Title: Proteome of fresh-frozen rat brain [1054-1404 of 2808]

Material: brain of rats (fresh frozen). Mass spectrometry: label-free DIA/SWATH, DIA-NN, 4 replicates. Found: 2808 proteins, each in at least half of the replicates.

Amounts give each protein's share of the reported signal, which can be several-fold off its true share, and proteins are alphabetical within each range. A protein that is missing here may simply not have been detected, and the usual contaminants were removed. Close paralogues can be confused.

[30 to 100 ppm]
Abcc3 (ATP-binding cassette sub-family C member 3); Abhd16a (Phosphatidylserine lipase ABHD16A); Abr (Active breakpoint cluster region-related protein); Acaa1b/Acaa1a (3-ketoacyl-CoA thiolase B, peroxisomal); Acadvl (Very long-chain specific acyl-CoA dehydrogenase, mitochondrial); Acan (Aggrecan core protein); Acot2 (Acyl-coenzyme A thioesterase 2, mitochondrial); Acy1a (Aminoacylase-1A); Adissp (Adipose-secreted signaling protein); Afdn (Afadin); Aifm1 (Apoptosis-inducing factor 1, mitochondrial); Aip (AH receptor-interacting protein); Ak2 (Adenylate kinase 2, mitochondrial).
Ak3 (GTP:AMP phosphotransferase AK3, mitochondrial); Akap12 (A-kinase anchor protein 12); Akap2 (A-kinase anchor protein 2); Akap7 (A-kinase anchor protein 7 isoforms delta and gamma); Aldh1a7/Aldh1a1 (Aldehyde dehydrogenase, cytosolic 1); Aldh1b1 (Aldehyde dehydrogenase X, mitochondrial); Ambp (Protein AMBP); Anxa4 (Annexin A4); Apeh (Acylamino-acid-releasing enzyme); Apex1 (DNA repair nuclease/redox regulator APEX1); App (Amyloid-beta precursor protein); Arl6ip5 (PRA1 family protein 3); Armc10 (Armadillo repeat-containing protein 10).
Arpp19 (cAMP-regulated phosphoprotein 19); Arrb1 (Beta-arrestin-1); Asah1 (Acid ceramidase); Atad1 (Outer mitochondrial transmembrane helix translocase); Atad3a (ATPase family AAA domain-containing protein 3A); Atp2a3 (Sarcoplasmic/endoplasmic reticulum calcium ATPase 3); Atp5if1 (ATPase inhibitor, mitochondrial); Atxn10 (Ataxin-10); Banf1 (Barrier-to-autointegration factor); Bckdha (2-oxoisovalerate dehydrogenase subunit alpha, mitochondrial); Bles03 (UPF0696 protein C11orf68 homolog); Bsn (Protein bassoon); Cacna2d2 (Voltage-dependent calcium channel subunit alpha-2/delta-2).
Cadm1 (Cell adhesion molecule 1); Calu (Calumenin); Camk4 (Calcium/calmodulin-dependent protein kinase type IV); Caprin1 (Caprin-1); Caskin1 (Caskin-1); Cbs (Cystathionine beta-synthase); Cd82 (CD82 antigen); Cd99l2 (CD99 antigen-like protein 2); Cdh2 (Cadherin-2); Cdipt (CDP-diacylglycerol--inositol 3-phosphatidyltransferase); Cdk5 (Cyclin-dependent kinase 5); Cdk5rap3 (CDK5 regulatory subunit-associated protein 3); Cds2 (Phosphatidate cytidylyltransferase 2).
Chordc1 (Cysteine and histidine-rich domain-containing protein 1); Chp1 (Calcineurin B homologous protein 1); Clasp2 (CLIP-associating protein 2); Clip2 (CAP-Gly domain-containing linker protein 2); Cmas (N-acylneuraminate cytidylyltransferase); Cmbl (Carboxymethylenebutenolidase homolog); Cnn3 (Calponin-3); Cops2 (COP9 signalosome complex subunit 2); Cops3 (COP9 signalosome complex subunit 3); Cox7c (Cytochrome c oxidase subunit 7C, mitochondrial); Cpne1 (Copine-1); Cpne9 (Copine-9); Cpq (Carboxypeptidase Q).
Crat (Carnitine O-acetyltransferase); Crkl (Crk-like protein); Cryl1 (Lambda-crystallin homolog); Cryz (Quinone oxidoreductase); Csde1 (Cold shock domain-containing protein E1); Csnk2a1 (Casein kinase II subunit alpha); Cspg5 (Chondroitin sulfate proteoglycan 5); Cul3 (Cullin-3); Cul5 (Cullin-5); Cyb5a (Cytochrome b5); Cyb5r3 (NADH-cytochrome b5 reductase 3); Cygb (Cytoglobin); Dars1 (Aspartate--tRNA ligase, cytoplasmic).
Dclk1 (Serine/threonine-protein kinase DCLK1); Dclk2 (Serine/threonine-protein kinase DCLK2); Dctn4 (Dynactin subunit 4); Dcx (Neuronal migration protein doublecortin); Ddx39b (Spliceosome RNA helicase Ddx39b); Ddx4 (Probable ATP-dependent RNA helicase DDX4); Diaph1 (Protein diaphanous homolog 1); Dlg2 (Disks large homolog 2); Dnah7 (Dynein axonemal heavy chain 7); Dnaja1 (DnaJ homolog subfamily A member 1); Dnajc2 (DnaJ homolog subfamily C member 2); Dnm2 (Dynamin-2); Dpp7 (Dipeptidyl peptidase 2).
Dtnb (Dystrobrevin beta); Dync1li2 (Cytoplasmic dynein 1 light intermediate chain 2); Ech1 (Delta(3,5)-Delta(2,4)-dienoyl-CoA isomerase, mitochondrial); Eci1 (Enoyl-CoA delta isomerase 1, mitochondrial); Eif2s1 (Eukaryotic translation initiation factor 2 subunit 1); Eif2s3y/Eif2s3 (Eukaryotic translation initiation factor 2 subunit 3, Y-linked); Eif3a (Eukaryotic translation initiation factor 3 subunit A); Eif3c (Eukaryotic translation initiation factor 3 subunit C); Eif3j (Eukaryotic translation initiation factor 3 subunit J); Eif4a3 (Eukaryotic initiation factor 4A-III); Eif5 (Eukaryotic translation initiation factor 5); Eif6 (Eukaryotic translation initiation factor 6); Elavl1 (ELAV-like protein 1).
Elavl4/Elavl2 (ELAV-like protein 4); Eloc (Elongin-C); Eml1 (Echinoderm microtubule-associated protein-like 1); Ensa (Alpha-endosulfine); Ephx1 (Epoxide hydrolase 1); Epn1 (Epsin-1); Epn2 (Epsin-2); Erc1/Erc2 (ELKS/Rab6-interacting/CAST family member 1); Erlin2 (Erlin-2); Etfdh (Electron transfer flavoprotein-ubiquinone oxidoreductase, mitochondrial); Exoc3 (Exocyst complex component 3); Exoc4 (Exocyst complex component 4); Faf2 (FAS-associated factor 2).
Fahd1 (Oxaloacetate tautomerase FAHD1, mitochondrial); Fdps (Farnesyl pyrophosphate synthase); Fdxr (NADPH:adrenodoxin oxidoreductase, mitochondrial); Fgf12 (Fibroblast growth factor 12); Flot1 (Flotillin-1); Flot2 (Flotillin-2); Gabbr1 (Gamma-aminobutyric acid type B receptor subunit 1); Gabrb1/Gabrb3/Gabrb2 (Gamma-aminobutyric acid receptor subunit beta-1); Gc (Vitamin D-binding protein); Gclc (Glutamate--cysteine ligase catalytic subunit); Gclm (Glutamate--cysteine ligase regulatory subunit); Gfm1 (Elongation factor G, mitochondrial); Gga3 (ADP-ribosylation factor-binding protein GGA3).
Ggt7 (Glutathione hydrolase 7); Gk (Glycerol kinase); Gmpr (GMP reductase 1); Gmps (GMP synthase [glutamine-hydrolyzing]); Gna11 (Guanine nucleotide-binding protein subunit alpha-11); Gna13 (Guanine nucleotide-binding protein subunit alpha-13); Gnai3 (Guanine nucleotide-binding protein G(i) subunit alpha-3); Gng7 (Guanine nucleotide-binding protein G(I)/G(S)/G(O) subunit gamma-7); Golga7 (Golgin subfamily A member 7); Gpr158 (Metabotropic glycine receptor); Gpr37l1 (G-protein coupled receptor 37-like 1); Grin1 (Glutamate receptor ionotropic, NMDA 1); Grpel1 (GrpE protein homolog 1, mitochondrial).
Gsk3a (Glycogen synthase kinase-3 alpha); Gsk3b (Glycogen synthase kinase-3 beta); Gss (Glutathione synthetase); Gstz1 (Maleylacetoacetate isomerase); Gucy1b1 (Guanylate cyclase soluble subunit beta-1); Gyg1 (Glycogenin-1); Hap1 (Huntingtin-associated protein 1); Hcn2 (Potassium/sodium hyperpolarization-activated cyclic nucleotide-gated channel 2); Hdgfl3 (Hepatoma-derived growth factor-related protein 3); Hgs (Hepatocyte growth factor-regulated tyrosine kinase substrate); Hibch (3-hydroxyisobutyryl-CoA hydrolase, mitochondrial); Hnrnpf (Heterogeneous nuclear ribonucleoprotein F); Hnrnph1 (Heterogeneous nuclear ribonucleoprotein H).
Hpcal4 (Hippocalcin-like protein 4); Hsdl2 (Hydroxysteroid dehydrogenase-like protein 2); Igg-2a (Ig gamma-2A chain C region); Iqsec3 (IQ motif and SEC7 domain-containing protein 3); Ist1 (IST1 homolog); Isyna1 (Inositol-3-phosphate synthase 1); Itpr1 (Inositol 1,4,5-trisphosphate-gated calcium channel ITPR1); Kars1 (Lysine--tRNA ligase); Kcna1 (Potassium voltage-gated channel subfamily A member 1); Kcna6 (Potassium voltage-gated channel subfamily A member 6); Kcnj10 (ATP-sensitive inward rectifier potassium channel 10); Kidins220 (Kinase D-interacting substrate of 220 kDa); Kif1b (Kinesin-like protein KIF1B).
Kif5b (Kinesin-1 heavy chain); Klc1 (Kinesin light chain 1); Kpna1 (Importin subunit alpha-5); Kyat3 (Kynurenine--oxoglutarate transaminase 3); Lamb2 (Laminin subunit beta-2); Lamp1 (Lysosome-associated membrane glycoprotein 1); Lrp2 (Low-density lipoprotein receptor-related protein 2); Lrrc57 (Leucine-rich repeat-containing protein 57); Lta4h (Leukotriene A-4 hydrolase); Lxn (Latexin); M6pr (Cation-dependent mannose-6-phosphate receptor); Macf1 (Microtubule-actin cross-linking factor 1); Macrod1 (ADP-ribose glycohydrolase MACROD1).
Madd (MAP kinase-activating death domain protein); Map1s (Microtubule-associated protein 1S); Mapk10 (Mitogen-activated protein kinase 10); Mapre1 (Microtubule-associated protein RP/EB family member 1); Mat2a (S-adenosylmethionine synthase isoform type-2); Mccc1 (Methylcrotonoyl-CoA carboxylase subunit alpha, mitochondrial); Mecp2 (Methyl-CpG-binding protein 2); Mfn2 (Mitofusin-2); Mgll (Monoglyceride lipase); Mink1 (Misshapen-like kinase 1); Mlec (Malectin); Mpi (Mannose-6-phosphate isomerase); Mpst (3-mercaptopyruvate sulfurtransferase).
Mtdh (Protein LYRIC); Nadk2 (NAD kinase 2, mitochondrial); Nap1l4 (Nucleosome assembly protein 1-like 4); Nap1l5 (Nucleosome assembly protein 1-like 5); Ncs1 (Neuronal calcium sensor 1); Nf1 (Neurofibromin); Nfs1 (Cysteine desulfurase); Nit1 (Deaminated glutathione amidase); Nlgn3 (Neuroligin-3); Nmral1 (NmrA-like family domain-containing protein 1); Nrxn1 (Neurexin-1); Nrxn3 (Neurexin-3); Nt5e (5'-nucleotidase).
Nucb1 (Nucleobindin-1); Nucks1 (Nuclear ubiquitous casein and cyclin-dependent kinase substrate 1); Ociad1 (OCIA domain-containing protein 1); Ogt (UDP-N-acetylglucosamine--peptide N-acetylglucosaminyltransferase 110 kDa subunit); Ostf1 (Osteoclast-stimulating factor 1); Pacsin2 (Protein kinase C and casein kinase substrate in neurons 2 protein); Paics (Bifunctional phosphoribosylaminoimidazole carboxylase/phosphoribosylaminoimidazole succinocarboxamide synthetase); Pak2 (Serine/threonine-protein kinase PAK 2); Pcca (Propionyl-CoA carboxylase alpha chain, mitochondrial); Pccb (Propionyl-CoA carboxylase beta chain, mitochondrial); Pcyox1 (Prenylcysteine oxidase 1); Pcyt1a (Choline-phosphate cytidylyltransferase A); Pcyt2 (Ethanolamine-phosphate cytidylyltransferase).
Pdcd10 (Programmed cell death protein 10); Pdcd6 (Programmed cell death protein 6); Pde10a (cAMP and cAMP-inhibited cGMP 3',5'-cyclic phosphodiesterase 10A); Pdzk1 (Na(+)/H(+) exchange regulatory cofactor NHE-RF3); Pgrmc2 (Membrane-associated progesterone receptor component 2); Phactr1 (Phosphatase and actin regulator 1); Pi4ka (Phosphatidylinositol 4-kinase alpha); Pip4k2b (Phosphatidylinositol 5-phosphate 4-kinase type-2 beta); Pip5k1c (Phosphatidylinositol 4-phosphate 5-kinase type-1 gamma); Pitpnm1 (Membrane-associated phosphatidylinositol transfer protein 1); Plcb4 (1-phosphatidylinositol 4,5-bisphosphate phosphodiesterase beta-4); Pld3 (5'-3' exonuclease PLD3); Plgrkt (Plasminogen receptor (KT)).
Pon2 (Serum paraoxonase/arylesterase 2); Ppm1a (Protein phosphatase 1A); Ppm1e (Protein phosphatase 1E); Ppm1f (Protein phosphatase 1F); Ppp1r12a (Protein phosphatase 1 regulatory subunit 12A); Ppp1r1a (Protein phosphatase 1 regulatory subunit 1A); Ppp1r9b (Neurabin-2); Ppp2r2a/Ppp2r2d (Serine/threonine-protein phosphatase 2A 55 kDa regulatory subunit B alpha isoform); Ppp2r5b (Serine/threonine-protein phosphatase 2A 56 kDa regulatory subunit beta isoform); Prep (Prolyl endopeptidase); Prkcd (Protein kinase C delta type); Prmt1 (Protein arginine N-methyltransferase 1); Prpf19 (Pre-mRNA-processing factor 19).
Prps1 (Ribose-phosphate pyrophosphokinase 1); Prpsap2 (Phosphoribosyl pyrophosphate synthase-associated protein 2); Prrt2 (Proline-rich transmembrane protein 2); Prxl2b (Prostamide/prostaglandin F synthase); Psmb3 (Proteasome subunit beta type-3); Psmc2 (26S proteasome regulatory subunit 7); Psmd1 (26S proteasome non-ATPase regulatory subunit 1); Psmd9 (26S proteasome non-ATPase regulatory subunit 9); Psme1 (Proteasome activator complex subunit 1); Ptgds (Prostaglandin-H2 D-isomerase); Ptma (Prothymosin alpha); Ptpra (Receptor-type tyrosine-protein phosphatase alpha); Pycr3 (Pyrroline-5-carboxylate reductase 3).
Qki (KH domain-containing RNA-binding protein QKI); Rab3c (Ras-related protein Rab-3C); Rab3gap2 (Rab3 GTPase-activating protein non-catalytic subunit); Rab4b (Ras-related protein Rab-4B); Rab8a (Ras-related protein Rab-8A); Rabif (Guanine nucleotide exchange factor MSS4); Rars1 (Arginine--tRNA ligase, cytoplasmic); Rbbp7 (Histone-binding protein RBBP7); Rcn2 (Reticulocalbin-2); Reep6 (Receptor expression-enhancing protein 6); Rexo2 (Oligoribonuclease, mitochondrial); Rgs7 (Regulator of G-protein signaling 7); Rpl32 (Large ribosomal subunit protein eL32).
Rpl34 (Large ribosomal subunit protein eL34); Rpl36a (Large ribosomal subunit protein eL42); Rpl39 (Large ribosomal subunit protein eL39); Rpn1 (Dolichyl-diphosphooligosaccharide--protein glycosyltransferase subunit 1); Rpn2 (Dolichyl-diphosphooligosaccharide--protein glycosyltransferase subunit 2); Rps27 (Small ribosomal subunit protein eS27); Rps29 (Small ribosomal subunit protein uS14); Ryr1 (Ryanodine receptor 1); Sar1b (Small COPII coat GTPase SAR1B); Scamp1 (Secretory carrier-associated membrane protein 1); Scarb2 (Lysosome membrane protein 2); Scg5 (Neuroendocrine protein 7B2); Sec14l2 (SEC14-like protein 2).
Sec31a (Protein transport protein Sec31A); Sh3glb1 (Endophilin-B1); Sirt5 (NAD-dependent protein deacylase sirtuin-5, mitochondrial); Slc16a1 (Monocarboxylate transporter 1); Slc24a2 (Sodium/potassium/calcium exchanger 2); Slc25a25 (Mitochondrial adenyl nucleotide antiporter SLC25A25); Slc27a5 (Long-chain fatty acid transport protein 5); Slc38a7 (Sodium-coupled neutral amino acid transporter 7); Slc4a3 (Anion exchange protein 3); Slc7a5 (Large neutral amino acids transporter small subunit 1); Smc1a (Structural maintenance of chromosomes protein 1A); Sncg (Gamma-synuclein); Snd1 (Staphylococcal nuclease domain-containing protein 1).
Snx1 (Sorting nexin-1); Snx27 (Sorting nexin-27); Sparcl1 (SPARC-like protein 1); Spr (Sepiapterin reductase); Ssr1 (Translocon-associated protein subunit alpha); Stoml2 (Stomatin-like protein 2, mitochondrial); Strap (Serine-threonine kinase receptor-associated protein); Strn (Striatin); Stx7 (Syntaxin-7); Stxbp5 (Syntaxin-binding protein 5); Sult4a1 (Sulfotransferase 4A1); Sv2c (Synaptic vesicle glycoprotein 2C); Syn3 (Synapsin-3).
Syngap1 (Ras/Rap GTPase-activating protein SynGAP); Synj2bp (Synaptojanin-2-binding protein); Synpr (Synaptoporin); Syt12 (Synaptotagmin-12); Tagln2 (Transgelin-2); Thop1 (Thimet oligopeptidase); Timm10 (Mitochondrial import inner membrane translocase subunit Tim10); Tiprl (TIP41-like protein); Tmed9 (Transmembrane emp24 domain-containing protein 9); Tmem163 (Transmembrane protein 163); Tmod1 (Tropomodulin-1); Tmpo (Lamina-associated polypeptide 2, isoform beta); Tmx2 (Thioredoxin-related transmembrane protein 2).
Tomm20 (Mitochondrial import receptor subunit TOM20 homolog); Tomm22 (Mitochondrial import receptor subunit TOM22 homolog); Tomm34 (Mitochondrial import receptor subunit TOM34); Tomm40 (Mitochondrial import receptor subunit TOM40 homolog); Tprg1l (Tumor protein p63-regulated gene 1-like protein); Trim28 (Transcription intermediary factor 1-beta); Trim3 (Tripartite motif-containing protein 3); Tsc22d1 (TSC22 domain family protein 1); Tsc22d3 (TSC22 domain family protein 3); Tsfm (Elongation factor Ts, mitochondrial); Tuba8 (Tubulin alpha-8 chain); Txnrd2 (Thioredoxin reductase 2, mitochondrial); Uba5 (Ubiquitin-like modifier-activating enzyme 5).
Ubqln1 (Ubiquilin-1); Uchl3 (Ubiquitin carboxyl-terminal hydrolase isozyme L3); Ufc1 (Ubiquitin-fold modifier-conjugating enzyme 1); Uso1 (General vesicular transport factor p115); Vars1 (Valine--tRNA ligase); Vcl (Vinculin); Vps26a (Vacuolar protein sorting-associated protein 26A); Vps4a (Vacuolar protein sorting-associated protein 4A); Wasl (Actin nucleation-promoting factor WASL); Wipi2 (WD repeat domain phosphoinositide-interacting protein 2); Xpnpep1 (Xaa-Pro aminopeptidase 1); Yars1 (Tyrosine--tRNA ligase, cytoplasmic); Zwint (Outer kinetochore KNL1 complex subunit ZWINT).